# Sus scrofa 60 kDa heat shock protein, mitochondrial (A0A8D1GNS4)

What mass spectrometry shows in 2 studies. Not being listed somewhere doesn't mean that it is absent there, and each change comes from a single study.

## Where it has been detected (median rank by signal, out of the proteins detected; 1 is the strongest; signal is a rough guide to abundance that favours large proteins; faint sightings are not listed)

- heart: #49 of 1400 (1 study)
- vocal fold: #120 of 1600 (1 study)
- small intestine submucosa: #280 of 1300 (1 study)